== PG 42:10 ==

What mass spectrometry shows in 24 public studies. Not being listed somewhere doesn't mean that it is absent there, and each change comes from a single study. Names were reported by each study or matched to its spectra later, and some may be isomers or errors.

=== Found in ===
- retina (Mus musculus)  3 studies
- sciatic nerve (Mus musculus)  3 studies
- liver (Mus musculus)  3 studies
- Huh-7 Lok cells (Homo sapiens)  2 studies
- kidney (Mus musculus)  2 studies
- skeletal muscle (Mus musculus)  2 studies
- Huh7 cells (Homo sapiens)  1 study
- GSC 8-11 cells (Homo sapiens)  1 study
- BT-549 cells (Homo sapiens)  1 study
- prostate (Homo sapiens)  1 study
- hepatocytes (Homo sapiens)  1 study
- Hep3B cells (Homo sapiens)  1 study
- blood plasma (Mus musculus)  1 study
- dorsal root ganglion (Mus musculus)  1 study
- epididymal adipose tissue (Mus musculus)  1 study
- cerebral cortex (Mus musculus)  1 study
- Neuro2A cells (Mus musculus)  1 study
- heart (Mus musculus)  1 study
- distal colon (Rattus norvegicus)  1 study
- colon (Rattus norvegicus)  1 study
- intestinal neoplasm (Rattus norvegicus)  1 study

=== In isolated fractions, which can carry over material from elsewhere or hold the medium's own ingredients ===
- gastrocnemius muscle, mitochondria (Rattus norvegicus)  1 study

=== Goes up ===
- aged (112 weeks) vs young (8 weeks) — cerebral cortex of male C57BL/6J mice — 1.6x (n=5)
- high-fat diet vs control diet, at 24 weeks — dorsal root ganglia of male C57BL/6 mice — 1.6x (n=10)
- mdx/mTR vs wild type — tibialis anterior muscle of mice — 4.1x (n=6)
- aged (112 weeks) vs young (8 weeks) — femoral muscle of male C57BL/6J mice — 2.6x (n=5)
- 10 days after rotator cuff tear vs before tear — left supraspinatus muscle of rats — 2.9x (n=5)

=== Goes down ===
- eleostearic acid (25 µM, 8 h) vs vehicle, both with non-targeting siRNA — human BT-549 breast cancer cells — 1.9x (n=3)
- eleostearic acid (25 µM, 8 h) vs vehicle, both with ACSL1 siRNA — human BT-549 breast cancer cells — 1.7x (n=3)
- diet reversal to 10% fat vs continued high-fat diet, at 24 weeks — dorsal root ganglia of male C57BL/6 mice — 1.7x (n=10)